Protein changes in human cultured cells exposed to excess cysteine [1-139 of 279]

Human cultured cells were grown with excess cysteine and compared with untreated cells by label-free data-independent mass spectrometry. Cysteine is usually kept low inside cells. In excess it releases iron from ferritin and drives iron into mitochondria, which damages iron-sulfur cluster proteins and respiration and leads to cell death. The study does not name the cell line.

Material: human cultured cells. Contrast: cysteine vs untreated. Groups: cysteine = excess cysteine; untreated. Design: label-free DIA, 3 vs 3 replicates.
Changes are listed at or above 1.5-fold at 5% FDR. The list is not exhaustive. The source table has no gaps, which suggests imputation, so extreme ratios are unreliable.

Of 4483 proteins compared, 145 were higher and 134 lower in “cysteine” than in “untreated”.

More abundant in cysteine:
gene	fold_change	consistent_replicates
JUN	23×	3/3
IFRD1	8.3×	3/3
RHOB	7.3×	3/3
UTP3	4.5×	3/3
ADAMTS1	4.4×	3/3
ALAS1	4.1×	3/3
CTH	3.6×	3/3
PLIN2	3.5×	3/3
SLC7A11	2.7×	3/3
SDHAF2	2.6×	3/3
RMDN3	2.6×	3/3
GK	2.5×	3/3
USP11	2.5×	3/3
ANXA1	2.4×	3/3
HMOX1	2.4×	3/3
HIP1	2.4×	3/3
MGST3	2.2×	3/3
ABHD5	2.2×	3/3
SESN2	2.2×	3/3
RACGAP1	2.1×	3/3
PRP4K	2.1×	3/3
CTCF	2.1×	3/3
EIF4EBP1	2.1×	3/3
FLOT1	2.1×	3/3
TPX2	2.1×	3/3
H1-0	2×	3/3
VIM	2×	3/3
TRA2A	2×	3/3
GYG1	2×	3/3
SARM1	2×	3/3
GPT2	2×	3/3
H1-10	2×	3/3
CHTOP	2×	3/3
SRSF10	2×	3/3
PCK2	1.9×	3/3
HNRNPH3	1.9×	3/3
PSPH	1.9×	3/3
DNAJC11	1.9×	3/3
TAF15	1.9×	3/3
KIFC1	1.9×	3/3
DDX18	1.9×	3/3
SAFB2	1.9×	3/3
KIF23	1.9×	3/3
KDM8	1.9×	3/3
ATAD1	1.9×	3/3
SAFB	1.9×	3/3
H1-4	1.9×	3/3
ZNF771	1.8×	3/3
TXNRD1	1.8×	3/3
SRSF9	1.8×	3/3
GTSE1	1.8×	3/3
CKAP2	1.8×	3/3
SLC43A1	1.8×	3/3
RBM28	1.8×	3/3
AKAP17A	1.8×	3/3
HIRA	1.8×	3/3
CCNA2	1.8×	3/3
BASP1	1.8×	3/3
PDCD4	1.8×	3/3
DDX56	1.8×	3/3
THRAP3	1.8×	3/3
HMGN3	1.8×	3/3
SRSF1	1.8×	3/3
ZNF326	1.7×	3/3
ASNS	1.7×	3/3
NOP56	1.7×	3/3
BAK1	1.7×	3/3
MTX2	1.7×	3/3
ARG2	1.7×	3/3

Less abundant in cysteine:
gene_name	fold_change	consistent_replicates
NDUFA4	8.5×	3/3
BCL2L12	5×	3/3
FECH	4.6×	3/3
A0A8I5KWQ7	3.5×	3/3
MT-CO2	3.4×	3/3
P4HA2	3.3×	3/3
STEAP3	3.2×	3/3
UBL5	3.1×	3/3
ERAL1	3×	3/3
ENDOG	2.9×	3/3
FAR1	2.9×	3/3
COX6B1	2.8×	3/3
MT2A/MT1G/MT1X	2.8×	3/3
FASTKD5	2.7×	3/3
PLOD2	2.6×	3/3
DEGS1	2.5×	3/3
HLA-C	2.5×	3/3
ACO1	2.4×	3/3
GCAT	2.3×	3/3
SLC1A3	2.3×	3/3
POLR2I	2.3×	3/3
PCLAF	2.3×	3/3
MSMO1	2.3×	3/3
OBI1	2.2×	2/2
CDK5RAP1	2.2×	3/3
USP1	2.2×	3/3
POU2F1	2.2×	3/3
HLA-B	2.2×	3/3
GGA2	2.1×	3/3
COX7A2L	2.1×	3/3
SLC19A1	2.1×	3/3
CD320	2.1×	3/3
FDFT1	2.1×	3/3
COL6A1	2×	3/3
ACTR6	2×	3/3
TOR3A	2×	3/3
CHCHD5	2×	3/3
SLC4A2	2×	3/3
SDHB	2×	3/3
RIOK2	1.9×	3/3
ANKRD52	1.9×	3/3
GTPBP10	1.9×	3/3
MRFAP1	1.9×	3/3
GRN	1.9×	3/3
PTK7	1.9×	3/3
DSP	1.9×	3/3
EARS2	1.9×	3/3
PROSER2	1.9×	3/3
COX6C	1.9×	3/3
SQLE	1.8×	3/3
SLC30A1	1.8×	3/3
PRORP	1.8×	3/3
ETFDH	1.8×	3/3
NT5DC2	1.8×	3/3
NFU1	1.8×	3/3
LRPAP1	1.8×	3/3
NOA1	1.8×	3/3
AMOT	1.8×	3/3
TARS2	1.8×	3/3
HMGCS1	1.8×	3/3
CD151	1.8×	3/3
NUCB1	1.8×	3/3
ATP6AP1	1.8×	3/3
DDX11	1.8×	3/3
SDHC	1.8×	3/3
GLG1	1.8×	3/3
MRPS18C	1.7×	3/3
KLHL9/KLHL13	1.7×	3/3
ZFAND5	1.7×	3/3

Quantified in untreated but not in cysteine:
gene	replicates_detected
METTL17	3/3

Several enzymes that carry or depend on iron-sulfur clusters fall: ferrochelatase (FECH), cytoplasmic aconitase (ACO1) and CDK5RAP1. Cytochrome c oxidase subunits (MT-CO2, COX6B1, NDUFA4) also fall, which fits impaired respiration, while ALAS1, the first enzyme of heme synthesis, rises. Stress and amino-acid-response proteins increase, including JUN, SESN2, HMOX1, the cystine transporter SLC7A11 and cystathionine gamma-lyase (CTH).